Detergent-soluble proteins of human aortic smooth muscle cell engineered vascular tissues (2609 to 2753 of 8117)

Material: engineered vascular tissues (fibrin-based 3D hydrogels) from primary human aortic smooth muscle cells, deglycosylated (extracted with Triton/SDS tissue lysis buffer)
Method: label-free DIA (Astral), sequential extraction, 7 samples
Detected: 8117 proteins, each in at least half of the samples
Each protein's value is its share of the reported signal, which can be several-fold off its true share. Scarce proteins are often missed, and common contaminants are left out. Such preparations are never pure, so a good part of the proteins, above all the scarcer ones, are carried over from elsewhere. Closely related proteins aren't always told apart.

2609. NUMBL, Numb-like protein [Q9Y6R0]; 38 ppm, known location: cytoplasm
2610. UBE2E3, Ubiquitin-conjugating enzyme E2 E3 [Q2T9X7]; 38 ppm, known location: nucleus and cytoplasm
2611. PWP1, Periodic tryptophan protein 1 homolog [Q13610]; 38 ppm, known location: nucleus and nucleolus
2612. TOP2B, DNA topoisomerase 2-beta [Q02880]; 38 ppm, known location: nucleus and nucleolus
2613. MAN2A1, Alpha-mannosidase 2 [Q16706]; 38 ppm, known location: Golgi
2614. SLC2A1, Solute carrier family 2, facilitated glucose transporter member 1 [P11166]; 38 ppm, known location: cell membrane and melanosome
2615. PPIE, Peptidyl-prolyl cis-trans isomerase E [Q9UNP9]; 38 ppm, known location: nucleus
2616. GRSF1, G-rich sequence factor 1 [Q12849]; 38 ppm, known location: mitochondrion and cytoplasm
2617. PRPF4, U4/U6 small nuclear ribonucleoprotein Prp4 [O43172]; 38 ppm, known location: nucleus
2618. VPS33A, Vacuolar protein sorting-associated protein 33A [Q96AX1]; 38 ppm, known location: cytoplasmic vesicle and late endosome membrane
2619. BUD31, Protein BUD31 homolog [P41223]; 38 ppm, known location: nucleus
2620. PAMR1, Inactive serine protease PAMR1 [Q6UXH9]; 38 ppm, known location: secreted
2621. EPHA2, Ephrin type-A receptor 2 [P29317]; 38 ppm, known location: cell membrane and cell projection
2622. RBM8A, RNA-binding protein 8A [Q3ZCE8]; 38 ppm, known location: nucleus and cytoplasm
2623. RAB3GAP2, Rab3 GTPase-activating protein non-catalytic subunit [Q9H2M9]; 38 ppm, known location: cytoplasm and endoplasmic reticulum
2624. NOL4L, Nucleolar protein 4-like [Q96MY1]; 38 ppm
2625. DHX8, ATP-dependent RNA helicase DHX8 [Q14562]; 38 ppm, known location: nucleus
2626. TBC1D5, TBC1 domain family member 5 [Q92609]; 38 ppm, known location: endosome membrane and cytoplasmic vesicle
2627. DDX21, Nucleolar RNA helicase 2 [Q9NR30]; 38 ppm, known location: nucleus and nucleolus
2628. HOOK3, Protein Hook homolog 3 [Q86VS8]; 38 ppm, known location: cytoplasm and cytoskeleton
2629. NUP62, Nuclear pore glycoprotein p62 [P37198]; 37 ppm, known location: nucleus and nuclear pore complex
2630. MICOS10, MICOS complex subunit MIC10 [Q5TGZ0]; 37 ppm, known location: mitochondrion
2631. WASH3P/WASH2P, Putative WAS protein family homolog 3 [C4AMC7]; 37 ppm, known location: early endosome and early endosome membrane
2632. SEH1L, Nucleoporin SEH1 [Q96EE3]; 37 ppm, known location: chromosome and centromere
2633. YTHDF3, YTH domain-containing family protein 3 [Q7Z739]; 37 ppm, known location: cytoplasm and cytosol
2634. SLC25A20, Mitochondrial carnitine/acylcarnitine carrier protein [O43772]; 37 ppm, known location: mitochondrion
2635. SYAP1, Synapse-associated protein 1 [Q96A49]; 37 ppm, known location: cytoplasm and perinuclear region
2636. MTO1, 5-taurinomethyluridine-[tRNA] synthase subunit MTO1, mitochondrial [Q9Y2Z2]; 37 ppm, known location: mitochondrion
2637. EXOC4, Exocyst complex component 4 [Q96A65]; 37 ppm, known location: midbody and midbody ring
2638. DCXR, L-xylulose reductase [Q7Z4W1]; 37 ppm, known location: membrane
2639. PLSCR4, Phospholipid scramblase 4 [Q9NRQ2]; 37 ppm, known location: cell membrane and nucleus
2640. GDAP2, Ganglioside-induced differentiation-associated protein 2 [Q9NXN4]; 37 ppm
2641. SPART, Spartin [Q8N0X7]; 37 ppm, known location: cytoplasm and midbody
2642. NQO2, Ribosyldihydronicotinamide dehydrogenase [quinone] [P16083]; 37 ppm, known location: cytoplasm
2643. GOLGA5, Golgin subfamily A member 5 [Q8TBA6]; 37 ppm, known location: Golgi
2644. VKORC1L1, Vitamin K epoxide reductase complex subunit 1-like protein 1 [Q8N0U8]; 37 ppm, known location: endoplasmic reticulum
2645. FUNDC2, FUN14 domain-containing protein 2 [Q9BWH2]; 37 ppm, known location: mitochondrion and nucleus
2646. SIRT3, NAD-dependent protein deacetylase sirtuin-3, mitochondrial [Q9NTG7]; 37 ppm, known location: mitochondrion
2647. NT5C, 5'(3')-deoxyribonucleotidase, cytosolic type [Q8TCD5]; 37 ppm, known location: cytoplasm
2648. LRRC15, Leucine-rich repeat-containing protein 15 [Q8TF66]; 37 ppm, known location: cell membrane
2649. KDSR, 3-ketodihydrosphingosine reductase [Q06136]; 37 ppm, known location: endoplasmic reticulum
2650. EXOSC6, Exosome complex component MTR3 [Q5RKV6]; 37 ppm, known location: cytoplasm and nucleus
2651. BYSL, Bystin [Q13895]; 37 ppm, known location: cytoplasm and nucleus
2652. RMDN3, Regulator of microtubule dynamics protein 3 [Q96TC7]; 37 ppm, known location: mitochondrion and cytoplasm
2653. TBCEL, Tubulin-specific chaperone cofactor E-like protein [Q5QJ74]; 37 ppm, known location: cytoplasm and cytoskeleton
2654. TPM2, Tropomyosin beta chain [P07951]; 37 ppm, known location: cytoplasm and cytoskeleton
2655. PIR, Pirin [O00625]; 37 ppm, known location: nucleus and cytoplasm
2656. SLC37A3, Sugar phosphate exchanger 3 [Q8NCC5]; 37 ppm, known location: endoplasmic reticulum and lysosome
2657. IFT27, Intraflagellar transport protein 27 homolog [Q9BW83]; 37 ppm, known location: cell projection and cilium
2658. MGLL, Monoglyceride lipase [Q99685]; 37 ppm, known location: cytoplasm and cytosol
2659. AARSD1, Alanyl-tRNA editing protein Aarsd1 [Q9BTE6]; 37 ppm, known location: cytoplasm
2660. DOCK11, Dedicator of cytokinesis protein 11 [Q5JSL3]; 37 ppm
2661. AKT1, RAC-alpha serine/threonine-protein kinase [P31749]; 37 ppm, known location: cytoplasm and nucleus
2662. PCCA, Propionyl-CoA carboxylase alpha chain, mitochondrial [P05165]; 37 ppm, known location: mitochondrion
2663. FAM114A2, Protein FAM114A2 [Q9NRY5]; 37 ppm
2664. MRPL15, Large ribosomal subunit protein uL15m [Q9P015]; 37 ppm, known location: mitochondrion
2665. PPIG, Peptidyl-prolyl cis-trans isomerase G [Q13427]; 37 ppm, known location: nucleus
2666. ASAP1, Arf-GAP with SH3 domain, ANK repeat and PH domain-containing protein 1 [Q9ULH1]; 37 ppm, known location: cytoplasm and membrane
2667. STRN3, Striatin-3 [Q13033]; 37 ppm, known location: cytoplasm and membrane
2668. NMT1, Glycylpeptide N-tetradecanoyltransferase 1 [P30419]; 37 ppm, known location: cytoplasm and cytosol
2669. NEXN, Nexilin [Q0ZGT2]; 37 ppm, known location: cytoplasm and cytoskeleton
2670. ALDH1A1, Aldehyde dehydrogenase 1A1 [P00352]; 36 ppm, known location: cytoplasm and cytosol
2671. FGL2, Fibroleukin [Q14314]; 36 ppm, known location: secreted
2672. IK, Protein Red [Q13123]; 36 ppm, known location: nucleus and nucleoplasm
2673. PODXL, Podocalyxin [O00592]; 36 ppm, known location: apical cell membrane and cell projection
2674. DES, Desmin [P17661]; 36 ppm, known location: cytoplasm and myofibril
2675. PON2, Serum paraoxonase/arylesterase 2 [Q15165]; 36 ppm, known location: membrane
2676. DOCK7, Dedicator of cytokinesis protein 7 [Q96N67]; 36 ppm, known location: cell projection and axon
2677. TRAPPC2L, Trafficking protein particle complex subunit 2-like protein [Q9UL33]; 36 ppm, known location: cytoplasm and perinuclear region
2678. TRIQK, Triple QxxK/R motif-containing protein [Q629K1]; 36 ppm, known location: endoplasmic reticulum
2679. TKFC, Triokinase/FMN cyclase [Q3LXA3]; 36 ppm
2680. MAN1A1, Mannosyl-oligosaccharide 1,2-alpha-mannosidase IA [P33908]; 36 ppm, known location: Golgi
2681. UBE2R2, Ubiquitin-conjugating enzyme E2 R2 [Q712K3]; 36 ppm
2682. GOLGB1, Golgin subfamily B member 1 [Q14789]; 36 ppm, known location: Golgi
2683. RAB8B, Ras-related protein Rab-8B [Q92930]; 36 ppm, known location: cell membrane and cytoplasmic vesicle
2684. USP15, Ubiquitin carboxyl-terminal hydrolase 15 [Q9Y4E8]; 36 ppm, known location: cytoplasm and nucleus
2685. PTK2, Focal adhesion kinase 1 [Q05397]; 36 ppm, known location: cell junction and focal adhesion
2686. RILPL1, RILP-like protein 1 [Q5EBL4]; 36 ppm, known location: cytoplasm and cytosol
2687. KGD4, Alpha-ketoglutarate dehydrogenase component 4 [P82909]; 36 ppm, known location: mitochondrion
2688. QNG1, Queuosine 5'-phosphate N-glycosylase/hydrolase [Q5T6V5]; 36 ppm
2689. RIC8A, Chaperone Ric-8A [Q9NPQ8]; 36 ppm, known location: cytoplasm and cell cortex
2690. BLOC1S3, Biogenesis of lysosome-related organelles complex 1 subunit 3 [Q6QNY0]; 36 ppm, known location: cytoplasm
2691. HDAC2, Histone deacetylase 2 [Q92769]; 36 ppm, known location: nucleus and cytoplasm
2692. UBE3A, Ubiquitin-protein ligase E3A [Q05086]; 36 ppm, known location: cytoplasm and nucleus
2693. OSBPL9, Oxysterol-binding protein-related protein 9 [Q96SU4]; 36 ppm, known location: late endosome membrane and Golgi
2694. TRADD, Tumor necrosis factor receptor type 1-associated DEATH domain protein [Q15628]; 36 ppm, known location: nucleus and cytoplasm
2695. GBP2, Guanylate-binding protein 2 [P32456]; 36 ppm, known location: cytoplasmic vesicle membrane and Golgi
2696. PFDN6, Prefoldin subunit 6 [O15212]; 36 ppm
2697. PITPNC1, Cytoplasmic phosphatidylinositol transfer protein 1 [Q9UKF7]; 36 ppm, known location: cytoplasm
2698. PAWR, PRKC apoptosis WT1 regulator protein [Q96IZ0]; 36 ppm, known location: cytoplasm and nucleus
2699. COMMD1, COMM domain-containing protein 1 [Q8N668]; 36 ppm, known location: nucleus and cytoplasm
2700. UBQLN2, Ubiquilin-2 [Q9UHD9]; 36 ppm, known location: cytoplasm and nucleus
2701. INHBA, Inhibin beta A chain [P08476]; 36 ppm, known location: secreted
2702. NUDT16, U8 snoRNA-decapping enzyme [Q96DE0]; 36 ppm, known location: nucleus and nucleoplasm
2703. ZDHHC20, Palmitoyltransferase ZDHHC20 [Q5W0Z9]; 36 ppm, known location: Golgi and cell membrane
2704. ATP5PF, ATP synthase peripheral stalk subunit F6, mitochondrial [P18859]; 36 ppm, known location: mitochondrion
2705. NDUFA7, NADH dehydrogenase [ubiquinone] 1 alpha subcomplex subunit 7 [O95182]; 36 ppm, known location: mitochondrion
2706. COL16A1, Collagen alpha-1(XVI) chain [Q07092]; 36 ppm, known location: secreted and extracellular space
2707. SNRPGP15/SNRPG, Putative small nuclear ribonucleoprotein G-like protein 15 [A8MWD9]; 36 ppm, known location: nucleus
2708. SELENOS, Selenoprotein S [Q9BQE4]; 36 ppm, known location: endoplasmic reticulum and cytoplasm
2709. CAP2, Adenylyl cyclase-associated protein 2 [P40123]; 36 ppm, known location: cell membrane
2710. ABCF3, ATP-binding cassette sub-family F member 3 [Q9NUQ8]; 36 ppm
2711. DIS3, Exosome complex exonuclease RRP44 [Q9Y2L1]; 35 ppm, known location: cytoplasm and nucleus
2712. RAB3B, Ras-related protein Rab-3B [P20337]; 35 ppm, known location: cell membrane and Golgi
2713. HEG1, Protein HEG homolog 1 [Q9ULI3]; 35 ppm, known location: cell membrane and cell junction
2714. ADAMTSL4, ADAMTS-like protein 4 [Q6UY14]; 35 ppm, known location: secreted and extracellular space
2715. CMC2, COX assembly mitochondrial protein 2 homolog [Q9NRP2]; 35 ppm, known location: mitochondrion
2716. PRRC2A, Protein PRRC2A [P48634]; 35 ppm, known location: cytoplasm and nucleus
2717. TMEM179B, Transmembrane protein 179B [Q7Z7N9]; 35 ppm, known location: membrane
2718. FADS1, Acyl-CoA (8-3)-desaturase [O60427]; 35 ppm, known location: endoplasmic reticulum and mitochondrion
2719. UBXN6, UBX domain-containing protein 6 [Q9BZV1]; 35 ppm, known location: cytoplasm and cytosol
2720. CDKN2A, Cyclin-dependent kinase inhibitor 2A [P42771]; 35 ppm, known location: cytoplasm and nucleus
2721. NDUFS4, NADH dehydrogenase [ubiquinone] iron-sulfur protein 4, mitochondrial [O43181]; 35 ppm, known location: mitochondrion
2722. OGFR, Opioid growth factor receptor [Q9NZT2]; 35 ppm, known location: cytoplasm and nucleus
2723. PPP3R1, Calcineurin subunit B type 1 [P63098]; 35 ppm, known location: cytoplasm and cytosol
2724. CDC42BPB, Serine/threonine-protein kinase MRCK beta [Q9Y5S2]; 35 ppm, known location: cytoplasm and cell membrane
2725. TBC1D9B, TBC1 domain family member 9B [Q66K14]; 35 ppm, known location: membrane
2726. RECK, Reversion-inducing cysteine-rich protein with Kazal motifs [O95980]; 35 ppm, known location: cell membrane
2727. PAM, Peptidyl-glycine alpha-amidating monooxygenase [P19021]; 35 ppm, known location: cytoplasmic vesicle and secretory vesicle membrane
2728. YIPF3, Protein YIPF3 [Q9GZM5]; 35 ppm, known location: cell membrane and cytoplasm
2729. NUDCD3, NudC domain-containing protein 3 [Q8IVD9]; 35 ppm
2730. TXLNA, Alpha-taxilin [P40222]; 35 ppm
2731. DNAJC7, DnaJ homolog subfamily C member 7 [Q99615]; 35 ppm, known location: cytoplasm and nucleus
2732. TMCO1, Calcium load-activated calcium channel [Q3T0N3]; 35 ppm, known location: endoplasmic reticulum and Golgi
2733. BRK1, Protein BRICK1 [Q8WUW1]; 35 ppm, known location: cytoplasm and cytoskeleton
2734. MPG, DNA-3-methyladenine glycosylase [P29372]; 35 ppm, known location: cytoplasm and mitochondrion
2735. SRPX, Sushi repeat-containing protein SRPX [P78539]; 35 ppm, known location: cell surface
2736. TIMM50, Mitochondrial import inner membrane translocase subunit TIM50 [Q3ZCQ8]; 35 ppm, known location: mitochondrion and nucleus
2737. PID1, PTB-containing, cubilin and LRP1-interacting protein [Q7Z2X4]; 35 ppm, known location: cytoplasm
2738. CHMP3, Charged multivesicular body protein 3 [Q9Y3E7]; 35 ppm, known location: cytoplasm and cytosol
2739. SLC2A13, Proton myo-inositol cotransporter [Q96QE2]; 35 ppm, known location: cell membrane
2740. BRIX1, Ribosome biogenesis protein BRX1 homolog [Q8TDN6]; 35 ppm, known location: nucleus and nucleolus
2741. EIF1AX, Eukaryotic translation initiation factor 1A, X-chromosomal [P47813]; 35 ppm, known location: cytoplasm
2742. RALB, Ras-related protein Ral-B [P11234]; 35 ppm, known location: cell membrane and midbody
2743. ABCA6, ATP-binding cassette sub-family A member 6 [Q8N139]; 35 ppm, known location: Golgi
2744. NAA50, N-alpha-acetyltransferase 50 [Q0IIJ0]; 35 ppm, known location: cytoplasm and nucleus
2745. UBL4A, Ubiquitin-like protein 4A [P11441]; 35 ppm, known location: cytoplasm and cytosol
2746. RRS1, Ribosome biogenesis regulatory protein homolog [Q15050]; 35 ppm, known location: nucleus and nucleolus
2747. ABCB6, ATP-binding cassette sub-family B member 6 [Q9NP58]; 35 ppm, known location: cell membrane and mitochondrion
2748. COL7A1, Collagen alpha-1(VII) chain [Q02388]; 35 ppm, known location: secreted and extracellular space
2749. NDUFB5, NADH dehydrogenase [ubiquinone] 1 beta subcomplex subunit 5, mitochondrial [O43674]; 35 ppm, known location: mitochondrion
2750. NFIX, Nuclear factor 1 X-type [Q14938]; 34 ppm, known location: nucleus
2751. NUFIP2, FMR1-interacting protein NUFIP2 [Q7Z417]; 34 ppm, known location: nucleus and cytoplasm
2752. NUP88, Nuclear pore complex protein Nup88 [Q99567]; 34 ppm, known location: nucleus and nuclear pore complex
2753. METAP2, Methionine aminopeptidase 2 [P50579]; 34 ppm, known location: cytoplasm